Lamc3 Laminin subunit gamma-3 in Mus musculus

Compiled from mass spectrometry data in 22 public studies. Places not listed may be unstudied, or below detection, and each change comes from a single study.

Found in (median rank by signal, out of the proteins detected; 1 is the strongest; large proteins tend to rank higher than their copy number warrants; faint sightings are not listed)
• cortical GFP-negative cells; rank 1400 of 4700 (1 study)
• testis; rank 2300 of 8400 (3 studies, 2100 to 5600)
• submandibular gland; rank 1700 of 3900 (1 study)
• cerebral microvessels; rank 1600 of 2300 (1 study)
• ovary; rank 3200 of 7900 (1 study)
• glomerulus; rank 3200 of 7400 (2 studies, 3100 to 3300)
• sublingual gland; rank 2400 of 3900 (1 study)
• dorsal root ganglion; rank 3600 of 8800 (2 studies, 3600 to 3700)
• thoracic aorta; rank 3700 of 7900 (1 study)
• forebrain; rank 3700 of 7600 (1 study)
• mammary xenograft tumor (Homo sapiens with Mus musculus); rank 4500 of 8100 (1 study)
• pancreas; rank 4900 of 7400 (2 studies, 4600 to 5200)
• glomeruli; rank 6500 of 9700 (1 study)
• kidney; rank 7300 of 11000 (1 study)

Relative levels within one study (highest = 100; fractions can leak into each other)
• dorsal root ganglion 100, paw skin 42, sciatic nerve 21, dorsal spinal cord 14

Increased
• lung tissue of mice | bleomycin-induced fibrosis at day 28 vs healthy day 0 | 1.8x (n=4)

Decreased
• decellularized extracellular matrix of colon from mice | DSS colitis day 10 vs healthy | 5.5x (n=5)
• decellularized extracellular matrix of colon from mice | DSS colitis day 38 vs healthy | 3x (n=5)
• decellularized extracellular matrix of colon from mice | DSS colitis day 80 vs healthy | 2.4x (n=5)
• sciatic nerve of 4-week-old male mice | spared nerve injury vs sham surgery, 14 days after | 1.6x (n=6)

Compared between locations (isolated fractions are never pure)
• Mus musculus | brain capillary fraction vs whole brain lysate | 4.2x higher (n=4)
• Mus musculus | dorsal spinal cord vs dorsal root ganglia | 7x lower (n=6)